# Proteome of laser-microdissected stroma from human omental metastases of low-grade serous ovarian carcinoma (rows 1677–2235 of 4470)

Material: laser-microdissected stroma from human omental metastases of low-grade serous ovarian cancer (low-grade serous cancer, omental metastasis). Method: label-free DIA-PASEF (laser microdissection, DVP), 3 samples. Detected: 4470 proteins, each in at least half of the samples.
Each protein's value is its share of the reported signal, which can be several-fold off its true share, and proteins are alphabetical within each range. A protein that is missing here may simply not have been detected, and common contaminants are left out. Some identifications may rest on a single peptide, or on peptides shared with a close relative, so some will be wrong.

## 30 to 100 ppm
- A2ML1 Alpha-2-macroglobulin-like protein 1
- AAMDC Mth938 domain-containing protein
- ABCE1 ATP-binding cassette sub-family E member 1
- ABI3BP Target of Nesh-SH3
- ABLIM1 Actin-binding LIM protein 1
- ABRAXAS1 BRCA1-A complex subunit Abraxas 1
- ACOT7 Cytosolic acyl coenzyme A thioester hydrolase
- ACOT9 Acyl-coenzyme A thioesterase 9, mitochondrial
- ACTL6A Actin-like protein 6A
- ADK Adenosine kinase
- ADPRS ADP-ribosylhydrolase ARH3
- ADSS2 Adenylosuccinate synthetase isozyme 2
- AFG3L2 Mitochondrial inner membrane m-AAA protease component AFG3L2
- AGL Glycogen debranching enzyme
- AHCTF1 Protein ELYS
- AHSA1 Activator of 90 kDa heat shock protein ATPase homolog 1
- AIF1 Allograft inflammatory factor 1
- AK4 Adenylate kinase 4, mitochondrial
- AKR1C1 Aldo-keto reductase family 1 member C1
- ALDH1A2 Retinal dehydrogenase 2
- ALDH1A3 Retinaldehyde dehydrogenase 3
- ALG1 Chitobiosyldiphosphodolichol beta-mannosyltransferase
- AMDHD2 N-acetylglucosamine-6-phosphate deacetylase
- ANKRD30A Ankyrin repeat domain-containing protein 30A
- ANXA3 Annexin A3
- AP3B1 AP-3 complex subunit beta-1
- APOBEC3C DNA dC->dU-editing enzyme APOBEC-3C
- APOC2 Apolipoprotein C-II
- APOM Apolipoprotein M
- APPL1 DCC-interacting protein 13-alpha
- ARFGAP1 ADP-ribosylation factor GTPase-activating protein 1
- ARFGAP2 ADP-ribosylation factor GTPase-activating protein 2
- ARFIP1 Arfaptin-1
- ARHGEF1 Rho guanine nucleotide exchange factor 1
- ARHGEF2 Rho guanine nucleotide exchange factor 2
- ARHGEF7 Rho guanine nucleotide exchange factor 7
- ARL8A ADP-ribosylation factor-like protein 8A
- ARPC1A Actin-related protein 2/3 complex subunit 1A
- ARPC5L Actin-related protein 2/3 complex subunit 5-like protein
- ASAH1 Acid ceramidase
- ASMTL Probable bifunctional dTTP/UTP pyrophosphatase/methyltransferase protein
- ASTN2 Astrotactin-2
- ATAD3A ATPase family AAA domain-containing protein 3A
- ATP13A1 Endoplasmic reticulum transmembrane helix translocase
- ATP1B1 Sodium/potassium-transporting ATPase subunit beta-1
- ATP2B2 Plasma membrane calcium-transporting ATPase 2
- ATP2B4 Plasma membrane calcium-transporting ATPase 4
- ATP5PF ATP synthase peripheral stalk subunit F6, mitochondrial
- ATP6V1H V-type proton ATPase subunit H
- B2M Beta-2-microglobulin
- BAG2 BAG family molecular chaperone regulator 2
- BAG6 Large proline-rich protein BAG6
- BCAN Brevican core protein
- BCL2L2 Bcl-2-like protein 2
- BIN1 Myc box-dependent-interacting protein 1
- BMPER BMP-binding endothelial regulator protein
- BPNT1 3'(2'),5'-bisphosphate nucleotidase 1
- BPNT2 Golgi-resident adenosine 3',5'-bisphosphate 3'-phosphatase
- BRIX1 Ribosome biogenesis protein BRX1 homolog
- BROX BRO1 domain-containing protein BROX
- BUB3 Mitotic checkpoint protein BUB3
- C11orf54 Ester hydrolase C11orf54
- C8B Complement component C8 beta chain
- CA1 Carbonic anhydrase 1
- CAB39 Calcium-binding protein 39
- CACNA2D1 Voltage-dependent calcium channel subunit alpha-2/delta-1
- CACYBP Calcyclin-binding protein
- CADM1 Cell adhesion molecule 1
- CALB2 Calretinin
- CAMP Cathelicidin antimicrobial peptide
- CAPRIN1 Caprin-1
- CARS1 Cysteine--tRNA ligase, cytoplasmic
- CASP3 Caspase-3
- CAVIN2 Caveolae-associated protein 2
- CCDC47 PAT complex subunit CCDC47
- CCS Copper chaperone for superoxide dismutase
- CCT6B T-complex protein 1 subunit zeta-2
- CD276 CD276 antigen
- CD34 Hematopoietic progenitor cell antigen CD34
- CD59 CD59 glycoprotein
- CD74 HLA class II histocompatibility antigen gamma chain
- CDH1 Cadherin-1
- CDH11 Cadherin-11
- CDS2 Phosphatidate cytidylyltransferase 2
- CEP164 Centrosomal protein of 164 kDa
- CEP83 Centrosomal protein of 83 kDa
- CFAP20 Cilia- and flagella-associated protein 20
- CHD4 Chromodomain-helicase-DNA-binding protein 4
- CHID1 Chitinase domain-containing protein 1
- CHMP3 Charged multivesicular body protein 3
- CHMP4B Charged multivesicular body protein 4b
- CISD2 CDGSH iron-sulfur domain-containing protein 2
- CLINT1 Clathrin interactor 1
- CMTM3 CKLF-like MARVEL transmembrane domain-containing protein 3
- CNDP1 Beta-Ala-His dipeptidase
- CNPY2 Protein canopy homolog 2
- CNPY3 Protein canopy homolog 3
- CNPY4 Protein canopy homolog 4
- CNTN1 Contactin-1
- COASY Bifunctional coenzyme A synthase
- COL15A1 Collagen alpha-1(XV) chain
- COMMD2 COMM domain-containing protein 2
- COPG2 Coatomer subunit gamma-2
- COPS2 COP9 signalosome complex subunit 2
- COPS3 COP9 signalosome complex subunit 3
- COPS6 COP9 signalosome complex subunit 6
- COPS7A COP9 signalosome complex subunit 7a
- COX7A2 Cytochrome c oxidase subunit 7A2, mitochondrial
- CPB2 Carboxypeptidase B2
- CPN2 Carboxypeptidase N subunit 2
- CPPED1 Serine/threonine-protein phosphatase CPPED1
- CPSF7 Cleavage and polyadenylation specificity factor subunit 7
- CRKL Crk-like protein
- CRP C-reactive protein
- CRYAB Alpha-crystallin B chain
- CRYL1 Lambda-crystallin homolog
- CSDE1 Cold shock domain-containing protein E1
- CSNK2B Casein kinase II subunit beta
- CTSC Dipeptidyl peptidase 1
- CTSH Pro-cathepsin H
- CTSK Cathepsin K
- CUL4B Cullin-4B
- CUL5 Cullin-5
- CYB5A Cytochrome b5
- CYB5B Cytochrome b5 type B
- CYBB NADPH oxidase 2
- CYC1 Cytochrome c1, heme protein, mitochondrial
- DAP Death-associated protein 1
- DBNL Drebrin-like protein
- DDB2 DNA damage-binding protein 2
- DDX19A ATP-dependent RNA helicase DDX19A
- DDX21 Nucleolar RNA helicase 2
- DDX42 ATP-dependent RNA helicase DDX42
- DHRS1 Dehydrogenase/reductase SDR family member 1
- DNAJA1 DnaJ homolog subfamily A member 1
- DNAJC10 DnaJ homolog subfamily C member 10
- DNAJC3 DnaJ homolog subfamily C member 3
- DNAJC7 DnaJ homolog subfamily C member 7
- DNAJC8 DnaJ homolog subfamily C member 8
- DNM1 Dynamin-1
- DR1 Protein Dr1
- DYNC1LI2 Cytoplasmic dynein 1 light intermediate chain 2
- EDF1 Endothelial differentiation-related factor 1
- EFTUD2 116 kDa U5 small nuclear ribonucleoprotein component
- EIF4E Eukaryotic translation initiation factor 4E
- EIF4G2 Eukaryotic translation initiation factor 4 gamma 2
- EMC1 ER membrane protein complex subunit 1
- ENO2 Gamma-enolase
- EPHB3 Ephrin type-B receptor 3
- EPN1 Epsin-1
- EPS15 Epidermal growth factor receptor substrate 15
- ERGIC3 Endoplasmic reticulum-Golgi intermediate compartment protein 3
- ERH Enhancer of rudimentary homolog
- ERI3 ERI1 exoribonuclease 3
- ERLIN1 Erlin-1
- ERLIN2 Erlin-2
- ERMP1 Endoplasmic reticulum metallopeptidase 1
- ERO1A ERO1-like protein alpha
- ESYT2 Extended synaptotagmin-2
- EXOC4 Exocyst complex component 4
- F10 Coagulation factor X
- FAF2 FAS-associated factor 2
- FAM114A1 Protein NOXP20
- FAM204A Protein FAM204A
- FARSA Phenylalanine--tRNA ligase alpha subunit
- FCGR2A/FCGR2C Low affinity immunoglobulin gamma Fc region receptor II-a
- FERMT3 Fermitin family homolog 3
- FKBP15 FK506-binding protein 15
- FKBP4 Peptidyl-prolyl cis-trans isomerase FKBP4
- FLII Protein flightless-1 homolog
- FMC1/LUC7L2 Protein FMC1 homolog
- FN3KRP Ketosamine-3-kinase
- FNIP2 Folliculin-interacting protein 2
- FOXK1 Forkhead box protein K1
- FUNDC2 FUN14 domain-containing protein 2
- FUT8 Alpha-(1,6)-fucosyltransferase
- FXR1 RNA-binding protein FXR1
- GALE UDP-glucose 4-epimerase
- GALNT1 Polypeptide N-acetylgalactosaminyltransferase 1
- GALNT2 Polypeptide N-acetylgalactosaminyltransferase 2
- GAR1 H/ACA ribonucleoprotein complex subunit 1
- GATD1 Glutamine amidotransferase-like class 1 domain-containing protein 1
- GBE1 1,4-alpha-glucan-branching enzyme
- GBP2 Guanylate-binding protein 2
- GCA Grancalcin
- GGT5 Glutathione hydrolase 5 proenzyme
- GJA1 Gap junction alpha-1 protein
- GLIPR2 Golgi-associated plant pathogenesis-related protein 1
- GLRX Glutaredoxin-1
- GMFG Glia maturation factor gamma
- GNAO1 Guanine nucleotide-binding protein G(o) subunit alpha
- GNAQ Guanine nucleotide-binding protein G(q) subunit alpha
- GNG5 Guanine nucleotide-binding protein G(I)/G(S)/G(O) subunit gamma-5
- GOLGA4 Golgin subfamily A member 4
- GOLGA8O/GOLGA8N/GOLGA8T/… Golgin subfamily A member 8O
- GOLM1 Golgi membrane protein 1
- GOLT1B Vesicle transport protein GOT1B
- GOPC Golgi-associated PDZ and coiled-coil motif-containing protein
- GPC1 Glypican-1
- GPD1L Glycerol-3-phosphate dehydrogenase 1-like protein
- GPX7 Glutathione peroxidase 7
- GSDMD Gasdermin-D
- GSTK1 Glutathione S-transferase kappa 1
- GSTM2 Glutathione S-transferase Mu 2
- GTF2I General transcription factor II-I
- GTPBP1 GTP-binding protein 1
- GUK1 Guanylate kinase
- GUSB Beta-glucuronidase
- GYG1 Glycogenin-1
- GZMK Granzyme K
- HCFC1 Host cell factor 1
- HCLS1 Hematopoietic lineage cell-specific protein
- HDAC7 Histone deacetylase 7
- HGS Hepatocyte growth factor-regulated tyrosine kinase substrate
- HHAT Protein-cysteine N-palmitoyltransferase HHAT
- HIBCH 3-hydroxyisobutyryl-CoA hydrolase, mitochondrial
- HMGN2 Non-histone chromosomal protein HMG-17
- HNMT Histamine N-methyltransferase
- HNRNPH2 Heterogeneous nuclear ribonucleoprotein H2
- HPCAL1 Hippocalcin-like protein 1
- HS1BP3 HCLS1-binding protein 3
- HSPA12B Heat shock 70 kDa protein 12B
- HSPA2 Heat shock-related 70 kDa protein 2
- HTRA1 Serine protease HTRA1
- HTRA3 Serine protease HTRA3
- IARS2 Isoleucine--tRNA ligase, mitochondrial
- ICAM1 Intercellular adhesion molecule 1
- IGF2BP2 Insulin-like growth factor 2 mRNA-binding protein 2
- IGF2R Cation-independent mannose-6-phosphate receptor
- IGLV1-40 Immunoglobulin lambda variable 1-40
- IGLV1-51 Immunoglobulin lambda variable 1-51
- IGLV9-49 Immunoglobulin lambda variable 9-49
- IL18 Interleukin-18
- IL4I1 L-amino-acid oxidase
- ILKAP Integrin-linked kinase-associated serine/threonine phosphatase 2C
- INF2 Inverted formin-2
- INTS7 Integrator complex subunit 7
- IPO5 Importin-5
- IPO7 Importin-7
- IRF2BPL Probable E3 ubiquitin-protein ligase IRF2BPL
- IRF9 Interferon regulatory factor 9
- IRGQ Immunity-related GTPase family Q protein
- ISOC1 Isochorismatase domain-containing protein 1
- ISOC2 Isochorismatase domain-containing protein 2
- ITGA5 Integrin alpha-5
- ITPA Inosine triphosphate pyrophosphatase
- ITSN1 Intersectin-1
- KIF15 Kinesin-like protein KIF15
- KLK6 Kallikrein-6
- KLKB1 Plasma kallikrein
- KMT2D Histone-lysine N-methyltransferase 2D
- L3HYPDH Trans-3-hydroxy-L-proline dehydratase
- LAMA5 Laminin subunit alpha-5
- LAMB2 Laminin subunit beta-2
- LAMTOR3 Ragulator complex protein LAMTOR3
- LARS1 Leucine--tRNA ligase, cytoplasmic
- LDHAL6B L-lactate dehydrogenase A-like 6B
- LGALS9 Galectin-9
- LIMS1 LIM and senescent cell antigen-like-containing domain protein 1
- LMO7 LIM domain only protein 7
- LOXL1 Lysyl oxidase homolog 1
- LSM1 U6 snRNA-associated Sm-like protein LSm1
- LSM2 U6 snRNA-associated Sm-like protein LSm2
- LTF Lactotransferrin
- M6PR Cation-dependent mannose-6-phosphate receptor
- MACF1 Microtubule-actin cross-linking factor 1, isoforms 1/2/3/4/5
- MAOB Amine oxidase [flavin-containing] B
- MAP1A Microtubule-associated protein 1A
- MAP1B Microtubule-associated protein 1B
- MAP1S Microtubule-associated protein 1S
- MAP4K4 Mitogen-activated protein kinase kinase kinase kinase 4
- MAP7D1 MAP7 domain-containing protein 1
- MAPK14 Mitogen-activated protein kinase 14
- MAPRE2 Microtubule-associated protein RP/EB family member 2
- MARCKSL1 MARCKS-related protein
- MAT2A S-adenosylmethionine synthase isoform type-2
- MBOAT7 Membrane-bound acylglycerophosphatidylinositol O-acyltransferase MBOAT7
- MIDEAS Mitotic deacetylase-associated SANT domain protein
- MRI1 Methylthioribose-1-phosphate isomerase
- MTA2 Metastasis-associated protein MTA2
- MTARC2 Mitochondrial amidoxime reducing component 2
- MTCH1 Mitochondrial carrier homolog 1
- MTR Methionine synthase
- MUC1 Mucin-1
- MYBBP1A Myb-binding protein 1A
- MYG1 MYG1 exonuclease
- MYO15A Unconventional myosin-XV
- MYO18A Unconventional myosin-XVIIIa
- NACA Nascent polypeptide-associated complex subunit alpha, muscle-specific form
- NAPA Alpha-soluble NSF attachment protein
- NCSTN Nicastrin
- NDRG2 Protein NDRG2
- NDUFA4 Cytochrome c oxidase subunit NDUFA4
- NDUFA7 NADH dehydrogenase [ubiquinone] 1 alpha subcomplex subunit 7
- NDUFB10 NADH dehydrogenase [ubiquinone] 1 beta subcomplex subunit 10
- NDUFB2 NADH dehydrogenase [ubiquinone] 1 beta subcomplex subunit 2, mitochondrial
- NDUFS2 NADH dehydrogenase [ubiquinone] iron-sulfur protein 2, mitochondrial
- NDUFS3 NADH dehydrogenase [ubiquinone] iron-sulfur protein 3, mitochondrial
- NDUFS4 NADH dehydrogenase [ubiquinone] iron-sulfur protein 4, mitochondrial
- NDUFS5 NADH dehydrogenase [ubiquinone] iron-sulfur protein 5
- NDUFV3 NADH dehydrogenase [ubiquinone] flavoprotein 3, mitochondrial
- NECAP2 Adaptin ear-binding coat-associated protein 2
- NECTIN2 Nectin-2
- NEK7 Serine/threonine-protein kinase Nek7
- NENF Neudesin
- NES Nestin
- NFIB Nuclear factor 1 B-type
- NFKB1 Nuclear factor NF-kappa-B p105 subunit
- NHERF1 Na(+)/H(+) exchange regulatory cofactor NHE-RF1
- NIPSNAP3A Protein NipSnap homolog 3A
- NIT1 Deaminated glutathione amidase
- NMT1 Glycylpeptide N-tetradecanoyltransferase 1
- NQO2 Ribosyldihydronicotinamide dehydrogenase [quinone]
- NRM Nurim
- NRP2 Neuropilin-2
- NSUN2 RNA cytosine C(5)-methyltransferase NSUN2
- NUCB2 Nucleobindin-2
- NUDC Nuclear migration protein nudC
- NUDCD1 NudC domain-containing protein 1
- NUDCD2 NudC domain-containing protein 2
- NUDT16 U8 snoRNA-decapping enzyme
- NUDT5 ADP-sugar pyrophosphatase
- NUMBL Numb-like protein
- OAS2 2'-5'-oligoadenylate synthase 2
- OBSL1 Obscurin-like protein 1
- OCIAD1 OCIA domain-containing protein 1
- OPA1 Dynamin-like GTPase OPA1, mitochondrial
- OPTN Optineurin
- OSTF1 Osteoclast-stimulating factor 1
- PABPC4 Polyadenylate-binding protein 4
- PACS1 Phosphofurin acidic cluster sorting protein 1
- PALM2AKAP2 PALM2-AKAP2 fusion protein
- PALS2 Protein PALS2
- PAPLN Papilin
- PATL1 Protein PAT1 homolog 1
- PCCB Propionyl-CoA carboxylase beta chain, mitochondrial
- PCDHB18P Putative protocadherin beta-18
- PCNA Proliferating cell nuclear antigen
- PCSK1N ProSAAS
- PDCD10 Programmed cell death protein 10
- PDGFRB Platelet-derived growth factor receptor beta
- PDHB Pyruvate dehydrogenase E1 component subunit beta, mitochondrial
- PGM5 Phosphoglucomutase-like protein 5
- PGP Glycerol-3-phosphate phosphatase
- PHF5A PHD finger-like domain-containing protein 5A
- PIN1 Peptidyl-prolyl cis-trans isomerase NIMA-interacting 1
- PITHD1 PITH domain-containing protein 1
- PITPNB Phosphatidylinositol transfer protein beta isoform
- PITRM1 Presequence protease, mitochondrial
- PLCD3 1-phosphatidylinositol 4,5-bisphosphate phosphodiesterase delta-3
- PLEKHH3 Pleckstrin homology domain-containing family H member 3
- PLEKHO2 Pleckstrin homology domain-containing family O member 2
- PLSCR3 Phospholipid scramblase 3
- PLTP Phospholipid transfer protein
- PMM2 Phosphomannomutase 2
- PNP Purine nucleoside phosphorylase
- POFUT2 GDP-fucose protein O-fucosyltransferase 2
- POLR2B DNA-directed RNA polymerase II subunit RPB2
- POR NADPH--cytochrome P450 reductase
- PPCS Phosphopantothenate--cysteine ligase
- PPID Peptidyl-prolyl cis-trans isomerase D
- PPME1 Protein phosphatase methylesterase 1
- PPP1CC Serine/threonine-protein phosphatase PP1-gamma catalytic subunit
- PPP1R9B Neurabin-2
- PPP2R2A Serine/threonine-protein phosphatase 2A 55 kDa regulatory subunit B alpha isoform
- PREB Guanine nucleotide-exchange factor SEC12
- PRKAG1 5'-AMP-activated protein kinase subunit gamma-1
- PRKAR2B cAMP-dependent protein kinase type II-beta regulatory subunit
- PROCR Endothelial protein C receptor
- PRPF6 Pre-mRNA-processing factor 6
- PRPSAP1 Phosphoribosyl pyrophosphate synthase-associated protein 1
- PSAT1 Phosphoserine aminotransferase
- PSIP1 PC4 and SFRS1-interacting protein
- PSPC1 Paraspeckle component 1
- PTER N-acetyltaurine hydrolase
- PTGR1 Prostaglandin reductase 1
- PTPN11 Tyrosine-protein phosphatase non-receptor type 11
- PTPN23 Tyrosine-protein phosphatase non-receptor type 23
- PTPRC Receptor-type tyrosine-protein phosphatase C
- PTX3 Pentraxin-related protein PTX3
- PYCR1 Pyrroline-5-carboxylate reductase 1, mitochondrial
- QNG1 Queuosine 5'-phosphate N-glycosylase/hydrolase
- RAB11FIP5 Rab11 family-interacting protein 5
- RAB13 Ras-related protein Rab-13
- RAB21 Ras-related protein Rab-21
- RAB31 Ras-related protein Rab-31
- RABL6 Rab-like protein 6
- RAI14 Ankycorbin
- RALA Ras-related protein Ral-A
- RANBP2 E3 SUMO-protein ligase RanBP2
- RANGAP1 Ran GTPase-activating protein 1
- RAVER1 Ribonucleoprotein PTB-binding 1
- RBM22 Pre-mRNA-splicing factor RBM22
- RBM4B/RBM4 RNA-binding protein 4B
- RCC2 Protein RCC2
- RCN2 Reticulocalbin-2
- RDH14 Retinol dehydrogenase 14
- RDX Radixin
- RER1 Protein RER1
- REV1 DNA repair protein REV1
- RIC1 Guanine nucleotide exchange factor subunit RIC1
- RIGI Antiviral innate immune response receptor RIG-I
- RNF213 E3 ubiquitin-protein ligase RNF213
- ROCK2 Rho-associated protein kinase 2
- RPA1 Replication protein A 70 kDa DNA-binding subunit
- RPRD1B Regulation of nuclear pre-mRNA domain-containing protein 1B
- RPS17 Small ribosomal subunit protein eS17
- RPS27L Ribosomal protein eS27-like
- RPS29 Small ribosomal subunit protein uS14
- RPS6KA3 Ribosomal protein S6 kinase alpha-3
- RUFY1 RUN and FYVE domain-containing protein 1
- RUFY2 RUN and FYVE domain-containing protein 2
- RUSF1 RUS family member 1
- SACM1L Phosphatidylinositol-3-phosphatase SAC1
- SAE1 SUMO-activating enzyme subunit 1
- SAFB Scaffold attachment factor B1
- SAP18 Histone deacetylase complex subunit SAP18
- SCAMP1 Secretory carrier-associated membrane protein 1
- SCAMP2 Secretory carrier-associated membrane protein 2
- SCARF2 Scavenger receptor class F member 2
- SCFD1 Sec1 family domain-containing protein 1
- SDHB Succinate dehydrogenase [ubiquinone] iron-sulfur subunit, mitochondrial
- SEC13 Protein SEC13 homolog
- SEC16A Protein transport protein Sec16A
- SEC24A Protein transport protein Sec24A
- SEC24C Protein transport protein Sec24C
- SEC63 Translocation protein SEC63 homolog
- SELENOF Selenoprotein F
- SELENOH Selenoprotein H
- SERPINA6 Corticosteroid-binding globulin
- SF3A2 Splicing factor 3A subunit 2
- SFXN1 Sideroflexin-1
- SGCE Epsilon-sarcoglycan
- SH3D19 SH3 domain-containing protein 19
- SH3GLB2 Endophilin-B2
- SIGMAR1 Sigma non-opioid intracellular receptor 1
- SLC25A11 Mitochondrial 2-oxoglutarate/malate carrier protein
- SLC25A13 Electrogenic aspartate/glutamate antiporter SLC25A13, mitochondrial
- SLC25A20 Mitochondrial carnitine/acylcarnitine carrier protein
- SLC25A25 Mitochondrial adenyl nucleotide antiporter SLC25A25
- SLC25A4 ADP/ATP translocase 1
- SLC27A1 Long-chain fatty acid transport protein 1
- SLC35A4 SLC35A4 upstream open reading frame protein
- SLC35B2 Adenosine 3'-phospho 5'-phosphosulfate transporter 1
- SLC39A10 Zinc transporter ZIP10
- SLC39A7 Zinc transporter SLC39A7
- SLC44A2 Choline transporter-like protein 2
- SLFN5 Schlafen family member 5
- SLIRP SRA stem-loop-interacting RNA-binding protein, mitochondrial
- SMARCA4 SWI/SNF-related matrix-associated actin-dependent regulator of chromatin subfamily A member 4
- SMARCC2 SWI/SNF complex subunit SMARCC2
- SMARCD2 SWI/SNF-related matrix-associated actin-dependent regulator of chromatin subfamily D member 2
- SMC3 Structural maintenance of chromosomes protein 3
- SNCG Gamma-synuclein
- SNRPC U1 small nuclear ribonucleoprotein C
- SNRPE Small nuclear ribonucleoprotein E
- SNX1 Sorting nexin-1
- SNX17 Sorting nexin-17
- SNX5 Sorting nexin-5
- SNX9 Sorting nexin-9
- SPAG9 C-Jun-amino-terminal kinase-interacting protein 4
- SPATS2L SPATS2-like protein
- SPCS2 Signal peptidase complex subunit 2
- SPOCK2 Testican-2
- SPR Sepiapterin reductase
- SQOR Sulfide:quinone oxidoreductase, mitochondrial
- SRP68 Signal recognition particle subunit SRP68
- SRP72 Signal recognition particle subunit SRP72
- SRPRA Signal recognition particle receptor subunit alpha
- SRPRB Signal recognition particle receptor subunit beta
- SRPX2 Sushi repeat-containing protein SRPX2
- SRSF4 Serine/arginine-rich splicing factor 4
- SSR3 Translocon-associated protein subunit gamma
- STAB1 Stabilin-1
- STIM1 Stromal interaction molecule 1
- STRAP Serine-threonine kinase receptor-associated protein
- STX12 Syntaxin-12
- STXBP1 Syntaxin-binding protein 1
- SUCLA2 Succinate--CoA ligase [ADP-forming] subunit beta, mitochondrial
- SUCLG2 Succinate--CoA ligase [GDP-forming] subunit beta, mitochondrial
- SUGT1 Protein SGT1 homolog
- SUMO3/SUMO2/SUMO4 Small ubiquitin-related modifier 3
- SUN1 SUN domain-containing protein 1
- SUOX Sulfite oxidase, mitochondrial
- SUSD2 Sushi domain-containing protein 2
- SUSD5 Sushi domain-containing protein 5
- SVIL Supervillin
- SWAP70 Switch-associated protein 70
- SYNE3 Nesprin-3
- SYNPO2 Synaptopodin-2
- TARDBP TAR DNA-binding protein 43
- TAX1BP3 Tax1-binding protein 3
- TBC1D2B TBC1 domain family member 2B
- TCOF1 Treacle protein
- TFAM Transcription factor A, mitochondrial
- TFRC Transferrin receptor protein 1
- TGFB1I1 Transforming growth factor beta-1-induced transcript 1 protein
- TIMM44 Mitochondrial import inner membrane translocase subunit TIM44
- TIMP3 Metalloproteinase inhibitor 3
- TKFC Triokinase/FMN cyclase
- TMCO1 Calcium load-activated calcium channel
- TMEM123 Porimin
- TMEM167A Protein kish-A
- TMEM205 Transmembrane protein 205
- TMEM263 Transmembrane protein 263
- TMF1 TATA element modulatory factor
- TMT1A Thiol S-methyltransferase TMT1A
- TNFAIP2 Tumor necrosis factor alpha-induced protein 2
- TNS3 Tensin-3
- TOM1 Target of Myb1 membrane trafficking protein
- TOMM20 Mitochondrial import receptor subunit TOM20 homolog
- TOMM70 Mitochondrial import receptor subunit TOM70
- TOP2B DNA topoisomerase 2-beta
- TP53RK EKC/KEOPS complex subunit TP53RK
- TPP2 Tripeptidyl-peptidase 2
- TRAM1 Translocating chain-associated membrane protein 1
- TRAPPC4 Trafficking protein particle complex subunit 4
- TRIM23 E3 ubiquitin-protein ligase TRIM23
- TRIM25 E3 ubiquitin/ISG15 ligase TRIM25
- TRIP10 Cdc42-interacting protein 4
- TRIQK Triple QxxK/R motif-containing protein
- TRNT1 CCA tRNA nucleotidyltransferase 1, mitochondrial
- TSG101 Tumor susceptibility gene 101 protein
- TXLNA Alpha-taxilin
- U2SURP U2 snRNP-associated SURP motif-containing protein
- UBA3 NEDD8-activating enzyme E1 catalytic subunit
- UBA6 Ubiquitin-like modifier-activating enzyme 6
- UBL5 Ubiquitin-like protein 5
- UBLCP1 Ubiquitin-like domain-containing CTD phosphatase 1
- UBQLN2 Ubiquilin-2
- UBR4 E3 ubiquitin-protein ligase UBR4
- UBTF Nucleolar transcription factor 1
- UCHL3 Ubiquitin carboxyl-terminal hydrolase isozyme L3
- UQCRB Cytochrome b-c1 complex subunit 7
- USP39 Ubiquitin carboxyl-terminal hydrolase 39
- USP7 Ubiquitin carboxyl-terminal hydrolase 7
- VAMP7 Vesicle-associated membrane protein 7
- VCAM1 Vascular cell adhesion protein 1
- VDAC3 Non-selective voltage-gated ion channel VDAC3
- VGF Neurosecretory protein VGF
- VIPAS39 Spermatogenesis-defective protein 39 homolog
- VPS13C Intermembrane lipid transfer protein VPS13C
- VPS16 Vacuolar protein sorting-associated protein 16 homolog
- VPS25 Vacuolar protein-sorting-associated protein 25
- VPS4A Vacuolar protein sorting-associated protein 4A
- VWA1 von Willebrand factor A domain-containing protein 1
- VWA5A von Willebrand factor A domain-containing protein 5A
- WASL Actin nucleation-promoting factor WASL
- WBP2 WW domain-binding protein 2
- WDFY1 WD repeat and FYVE domain-containing protein 1
- WDR26 WD repeat-containing protein 26
- WDR82 WD repeat-containing protein 82
- XPO7 Exportin-7
- XRN2 5'-3' exoribonuclease 2
- YARS1 Tyrosine--tRNA ligase, cytoplasmic
- YBX1 Y-box-binding protein 1
- YLPM1 YLP motif-containing protein 1
- ZNF185 Zinc finger protein 185
- ZRANB2 Zinc finger Ran-binding domain-containing protein 2